Title: HELLS – Lymphoid-specific helicase, Homo sapiens (entries 1 to 223 of 671)

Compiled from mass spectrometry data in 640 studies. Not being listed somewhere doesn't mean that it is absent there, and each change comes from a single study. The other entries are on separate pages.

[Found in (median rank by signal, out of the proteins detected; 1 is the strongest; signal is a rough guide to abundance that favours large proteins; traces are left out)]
- ovarian clear cell carcinoma cells — #300 of 6100 (1 study)
- cervical squamous cell carcinoma cells — #390 of 6300 (1 study)
- Flp-In T-REx 293 cells — #510 of 8300 (1 study)
- embryoid bodies — #490 of 7200 (1 study)
- NALM-6 cells — #520 of 8100 (1 study)
- SNU-C5 cells (Homo sapiens with Escherichia coli) — #660 of 9100 (1 study)
- 293T cells — #640 of 7600 (1 study)
- 293T cells (Homo sapiens with Severe acute respiratory syndrome coronavirus 2) — #650 of 7600 (1 study)
- SNU-C5 cells — #670 of 8000 (1 study)
- HEL cells — #580 of 5500 (1 study)
- embryonic stem cells — #690 of 7100 (6 studies, 160 to 1300)
- RC-K8 cells — #730 of 7800 (1 study)
- T-ALL cells — #810 of 7500 (1 study)
- MEL202 R625G-DEG cells — #850 of 7900 (1 study)
- MOLT-4 cells — #720 of 5600 (2 studies, 650 to 790)
- KM12L4a cells — #720 of 5600 (1 study)
- T2 cells — #660 of 4700 (1 study)
- HaCaT cells (Homo sapiens with Human alphaherpesvirus 1) — #740 of 5800 (1 study)
- stem cell-derived cerebral organoids — #740 of 5600 (1 study)
- NT2-D1 cells — #780 of 4800 (1 study)
- LM2 cells — #970 of 7400 (1 study)
- HCT-15 cells — #840 of 5400 (1 study)
- induced pluripotent stem cells — #990 of 7000 (20 studies, middle half 780 to 1200)
- TIG-3 cells — #990 of 6700 (1 study)
- 1321N1 cells — #1300 of 11000 (1 study)
- cancer cell lines — #1100 of 6900 (2 studies, 940 to 1200)
- TEX cells — #1000 of 6800 (1 study)
- K029A cells — #1100 of 6600 (1 study)
- MDA-MB-231-LM2 cells — #990 of 5600 (1 study)
- Huh7 cells (Homo sapiens with MERS coronavirus) — #1200 of 6900 (1 study)
- cultured breast cell line — #1200 of 6900 (1 study)
- ChiPS4 cells — #890 of 3900 (1 study)
- MAST109 cells — #1400 of 8700 (1 study)
- soleus muscle — #1100 of 5800 (1 study)
- KBM-7 cells — #1300 of 7500 (1 study)
- low-grade serous ovarian cancer cells — #880 of 3400 (1 study)
- Huh7 cells (Homo sapiens with SARS coronavirus) — #1200 of 6500 (1 study)
- 2102Ep cells — #900 of 3200 (1 study)
- OCI-Ly1 cells — #1400 of 7900 (1 study)
- A549-ACE2 cells — #1200 of 5700 (3 studies, 980 to 3600)
- neural progenitor cells — #1400 of 7300 (3 studies, 1400 to 3100)
- Mast97 cells — #1500 of 8700 (1 study)
- Caco-2 cells — #1200 of 5700 (4 studies, 1100 to 2200)
- osteosarcoma cells — #1400 of 7100 (1 study)
- OV81.2 cells — #1500 of 7200 (1 study)
- JeKo-1 cells — #1300 of 5500 (1 study)
- MM.1S cells — #1400 of 6100 (6 studies, 350 to 3400)
- pluripotent stem cells — #1400 of 5600 (1 study)
- IMR-32 cells — #1000 of 3200 (1 study)
- A549-ACE2 cells (Homo sapiens with Severe acute respiratory syndrome coronavirus 2) — #1400 of 5700 (3 studies, 1300 to 3800)
- iPSC-derived cardiomyocytes — #1500 of 6200 (3 studies, 1300 to 1600)
- foreskin fibroblasts — #1800 of 9000 (1 study)
- LS180 cells — #2000 of 11000 (1 study)
- SKOV3-IP1 cells — #1500 of 6300 (1 study)
- HaCaT cells — #1700 of 8400 (3 studies, 660 to 3500)
- A549-hACE2 cells (Homo sapiens with Severe acute respiratory syndrome coronavirus 2) — #1600 of 6700 (1 study)
- Merkel cell carcinoma xenograft tumor (Homo sapiens with Mus musculus) — #2000 of 11000 (1 study)
- Kasumi-1 cells — #1200 of 4200 (3 studies, 1100 to 2400)
- HEK293T cells — #1400 of 5600 (39 studies, middle half 1000 to 2200)
- SEM cells — #1800 of 8100 (1 study)
- EA.hy926 cells — #1700 of 7900 (2 studies, 1500 to 2000)
- CHME3 cells — #1200 of 3800 (1 study)
- hESC-derived organoids — #1700 of 7200 (1 study)
- KCNR cells — #1800 of 8700 (1 study)
- OV231 cells — #1700 of 7200 (1 study)
- iPSC-derived cardiomyocyte differentiation culture — #1300 of 4400 (1 study)
- HPB-ALL cells — #1200 of 3200 (1 study)
- OVCAR-8 cells — #1700 of 6600 (1 study)
- HMC3 cells — #1800 of 8100 (2 studies, 1300 to 2300)
- trophectoderm-like cells — #1900 of 8600 (1 study)
- A549 cells (Homo sapiens with Human adenovirus C serotype 5) — #1500 of 5600 (1 study)
- T-REx-293 cells — #1700 of 7100 (2 studies, 1300 to 2100)
- H9 embryonic stem cells — #1400 of 4600 (1 study)
- neural stem cells — #1900 of 8400 (2 studies, 1200 to 2600)
- Jurkat cells — #1600 of 5900 (18 studies, middle half 1400 to 2100)
- CCRF-CEM cells — #1300 of 3600 (1 study)
- T24 cells — #1600 of 5700 (3 studies, 470 to 3200)
- A549-hACE2 cells — #1700 of 6700 (1 study)
- iPSC-derived neurons — #1800 of 6900 (3 studies, 1500 to 3400)
- RKO cells — #1500 of 5200 (9 studies, middle half 1400 to 1600)
- iPS cells — #1200 of 3400 (5 studies, 760 to 2000)
- KM12 cells — #1600 of 5500 (2 studies, 1300 to 1900)
- HAP1 cells — #1800 of 7100 (10 studies, middle half 980 to 2300)
- Caco-2 cells (Homo sapiens with Severe acute respiratory syndrome coronavirus 2) — #1500 of 5100 (4 studies, 1000 to 2100)
- MOLT-16 cells — #1200 of 3400 (1 study)
- CD8+ CAR-T cells — #1700 of 6400 (1 study)
- MDA-MB-468 cells — #1800 of 6700 (3 studies, 1600 to 3400)
- OCI-AML2 cells — #1600 of 5200 (2 studies, 540 to 2600)
- SUP-T1 cells — #1200 of 3100 (1 study)
- Calu-3 cells — #1900 of 7400 (1 study)
- PEER cells — #1300 of 3400 (1 study)
- CD4+ CAR-T cells — #1600 of 5100 (1 study)
- CD4+ T cells — #2000 of 7700 (2 studies, 1200 to 2800)
- MO3.13 cells — #1300 of 3200 (1 study)
- RPTEC/TERT1 cells — #1400 of 4000 (1 study)
- D283 Med cells — #2200 of 9600 (1 study)
- iPSC-derived cardiac cells — #1900 of 6800 (1 study)
- HSB-2 cells — #1300 of 3300 (1 study)
- fibroblasts (Homo sapiens with Human betaherpesvirus 5) — #1900 of 6900 (1 study)
- bladder cancer cell lines — #1600 of 4900 (1 study)
- Huh7 cells (Homo sapiens with Severe acute respiratory syndrome coronavirus 2) — #1800 of 5900 (2 studies, 850 to 2700)
- HPAC cells — #1800 of 6100 (1 study)
- P12-ICHIKAWA cells — #1300 of 3300 (1 study)
- HEK293 cells — #1800 of 6100 (43 studies, middle half 1400 to 2200)
- HD-MB03 cells — #1500 of 4300 (2 studies, 1400 to 1700)
- SW480 cells — #1900 of 6700 (8 studies, middle half 1500 to 2400)
- lymphoma cell lines — #2300 of 9100 (1 study)
- KYSE-270 cells — #2200 of 8300 (1 study)
- HEK293A cells — #1600 of 4400 (1 study)
- A673 cells — #1900 of 5900 (2 studies, 690 to 3000)
- SK-N-BE(2) cells (Homo sapiens with Human alphaherpesvirus 3) — #1800 of 5600 (1 study)
- SU.86.86 cells — #2200 of 7900 (1 study)
- HCT116 cells — #1900 of 5700 (26 studies, middle half 1400 to 2100)
- fibroblasts (Homo sapiens with Murine respirovirus) — #2100 of 7300 (1 study)
- SiHa cells (Homo sapiens with Human papillomavirus type 16) — #1600 of 3900 (1 study)
- NCI-H660 cells — #2400 of 9500 (1 study)
- 22Rv1 cells — #1900 of 5500 (6 studies, 1300 to 4000)
- renal proximal tubular epithelial cells (Homo sapiens with BK polyomavirus) — #2200 of 7500 (1 study)
- SW620 cells — #2100 of 6700 (4 studies, 1500 to 3700)
- fibroblasts — #2200 of 7300 (3 studies, 1900 to 2300)
- SK-MEL-2 cells — #2100 of 6600 (1 study)
- COR-L24 cells — #2400 of 8500 (1 study)
- Huh1 cells — #2000 of 5900 (2 studies, 1800 to 2100)
- C-28/I2 cells — #1600 of 3800 (1 study)
- ALL-SIL cells — #1500 of 3300 (1 study)
- iPSC-derived midbrain progenitor cells — #2100 of 6700 (1 study)
- KM12C cells — #2100 of 6800 (1 study)
- SNU-423 cells — #2100 of 6600 (1 study)
- OPM-2 cells — #2300 of 8100 (1 study)
- LUHMES cells — #1800 of 4700 (2 studies)
- RD cells (Homo sapiens with Enterovirus A71) — #1300 of 2600 (1 study)
- A375R cells — #2000 of 5600 (1 study)
- SUM159PT cells — #2100 of 6000 (4 studies, 820 to 3400)
- Huh7 cells — #2300 of 7400 (9 studies, middle half 1700 to 2900)
- HEK293 Flp-In cells — #2400 of 8400 (1 study)
- SH-SY5Y cells — #2400 of 8000 (10 studies, middle half 1800 to 3900)
- UM-UC-3 cells — #1900 of 5200 (1 study)
- prostate cancer cells — #2500 of 8400 (2 studies, 2200 to 2800)
- neuroblastoma cells — #1700 of 3800 (1 study)
- Flp-In 293 cells — #2400 of 7700 (1 study)
- SD-1 cells — #2100 of 5700 (1 study)
- SK-BR-3 cells — #2000 of 5600 (1 study)
- SaOS-2 cells — #2300 of 7000 (1 study)
- AC16 cells — #2200 of 6500 (2 studies)
- T47D cells — #2100 of 5900 (3 studies, 1200 to 3000)
- KMS-34 cells — #1900 of 4700 (1 study)
- NCI-H1568 cells — #2300 of 7200 (1 study)
- 1BR3-hTERT cells — #2400 of 7400 (1 study)
- BT-549 cells — #2400 of 7200 (2 studies, 2300 to 2500)
- glioma stem cells — #2400 of 7000 (3 studies, 2200 to 3300)
- GP2d cells — #2200 of 6200 (1 study)
- BE(2)-C cells — #2400 of 7400 (1 study)
- T cells — #1900 of 4800 (4 studies, 1600 to 2400)
- SKM-1 cells — #2200 of 6000 (1 study)
- NCI-H23 cells — #2200 of 6100 (2 studies, 2100 to 2300)
- SK-N-BE(2) cells — #2300 of 6600 (2 studies, 1600 to 3000)
- HSC-6 cells — #1600 of 3200 (1 study)
- QBI-293 cells — #2400 of 7000 (1 study)
- LX-2 cells — #2400 of 7300 (2 studies)
- EGI-1 cells — #2200 of 5800 (1 study)
- LOUCY cells — #1700 of 3600 (1 study)
- CHP-212 cells — #1300 of 1900 (1 study)
- HT-29 cells — #2400 of 7100 (6 studies, 1300 to 3100)
- HT-1080 cells — #2600 of 8200 (3 studies, 2200 to 3400)
- brainstem organoids — #1600 of 3000 (1 study)
- RD cells — #2600 of 7700 (2 studies, 1800 to 3300)
- cultured cancer cells — #2700 of 8300 (1 study)
- OE33 cells — #2000 of 4600 (2 studies, 1600 to 2300)
- Burkitt lymphoma tumor — #2000 of 4900 (1 study)
- iPSC-derived neuronal cells — #2600 of 7600 (1 study)
- pancreatic cancer cells — #2300 of 6300 (3 studies, 1900 to 2600)
- Expi293F cells — #1700 of 3400 (1 study)
- KARPAS-45 cells — #1700 of 3400 (1 study)
- colorectal cancer organoids — #2300 of 6200 (1 study)
- MIA PaCa-2 cells — #2400 of 6500 (6 studies, 1300 to 4800)
- A549 cells (Homo sapiens with Influenza A virus) — #2500 of 7100 (4 studies, 1800 to 5200)
- Panc-1 cells — #2400 of 6600 (5 studies, 1500 to 3400)
- NB1 cells — #2700 of 8300 (2 studies, 2300 to 3200)
- PLB-985 cells — #2300 of 5900 (1 study)
- DU145 cells — #2300 of 6200 (2 studies, 2000 to 2700)
- OVCAR-3 cells — #2800 of 8700 (2 studies, 2300 to 3300)
- LS174T cells — #2100 of 4700 (2 studies, 1900 to 2300)
- Panc 10.05 cells — #2200 of 5500 (1 study)
- RS4;11 cells — #2300 of 5800 (1 study)
- Ewing sarcoma xenograft tumors (Homo sapiens with Mus musculus) — #2200 of 5600 (1 study)
- PEO1 cells — #2400 of 6300 (1 study)
- 451Lu cells — #1900 of 4000 (1 study)
- HL-60 cells — #2300 of 5700 (3 studies, 490 to 2300)
- NCI-H929 cells — #2800 of 8500 (1 study)
- KG-1 cells — #2400 of 6000 (1 study)
- A549 cells — #2500 of 6700 (20 studies, middle half 2000 to 3200)
- LS1034 cells — #2700 of 7900 (1 study)
- A375 cells — #2400 of 6100 (9 studies, middle half 1700 to 2600)
- SK-MEL-28 cells — #3200 of 11000 (1 study)
- HLE-B3 cells — #2100 of 4600 (1 study)
- MCF7 and T47D cells — #2700 of 7400 (1 study)
- PNT1A cells — #2300 of 5300 (1 study)
- C1R cells — #1500 of 2200 (1 study)
- DLD-1 cells — #2000 of 3800 (9 studies, middle half 1300 to 2200)
- NB4 cells — #2500 of 6000 (1 study)
- THP-1 cells — #2500 of 6100 (7 studies, 1800 to 3400)
- KM12SM cells — #2600 of 6700 (1 study)
- IGROV1 cells — #2300 of 5200 (1 study)
- JJN-3 cells — #3000 of 8400 (1 study)
- BT-474 cells — #2800 of 7700 (2 studies, 2000 to 3700)
- Hep3B2.1-7 cells — #2600 of 6600 (1 study)
- colon organoids — #2800 of 7500 (1 study)
- bone marrow mesenchymal stem cells — #2700 of 7100 (1 study)
- Ewing sarcoma cells — #2800 of 7300 (1 study)
- MCF-7 cells — #2700 of 6900 (15 studies, middle half 2200 to 3300)
- astrocytes — #1600 of 2400 (1 study)
- U937 cells — #2500 of 5800 (5 studies, 1100 to 2700)
- BT-20 cells — #2900 of 8100 (1 study)
- HMy2.C1R cells — #2900 of 7700 (1 study)
- OECM-1 cells — #2700 of 6700 (1 study)
- Ramos cells — #2600 of 6600 (3 studies, 2300 to 2800)
- LP-1 cells — #3000 of 8100 (1 study)
- HSMM-C3 cells — #2100 of 4100 (1 study)
- WPMY-1 cells — #1800 of 3100 (1 study)
- KG-1a cells — #2600 of 6000 (1 study)
- naive pluripotent stem cells — #2200 of 4300 (1 study)
- Caki-1 cells — #1900 of 3400 (1 study)
- A2780 cells — #2900 of 7300 (3 studies, 2400 to 4100)